Plasmodium falciparum PF3D7_1419700 – eIF3h C-terminal domain-containing protein

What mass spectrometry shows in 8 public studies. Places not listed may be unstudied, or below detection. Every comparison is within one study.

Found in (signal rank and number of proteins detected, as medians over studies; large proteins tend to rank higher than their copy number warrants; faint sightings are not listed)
cultured cells	no. 260 of 3500 (3 studies, 220 to 480)
gametocytes	no. 390 of 4300 (1 study)
asexual blood stage (Plasmodium falciparum with Homo sapiens)	no. 480 of 5900 (1 study)
cultured cells (Plasmodium falciparum with Homo sapiens)	no. 660 of 2500 (1 study)
stage V gametocytes	no. 670 of 2300 (1 study)

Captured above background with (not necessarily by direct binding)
PhIL1-BirA-GFP with biotin vs wild-type 3D7 with biotin, in streptavidin pull-downs from Plasmodium falciparum PfPhIL1-BirA-GFP blood-stage parasites, biotinylated peptide eluate vs streptavidin pull-downs from Plasmodium falciparum 3D7 blood-stage parasites, biotinylated peptide eluate: 2-fold (n=2)
PfSAMS-GFP-BirA pull-down vs wild-type NF54 control pull-down, in streptavidin pull-downs from schizont-stage Plasmodium falciparum NF54 parasites cultured in human erythrocytes: 2.4-fold (n=3)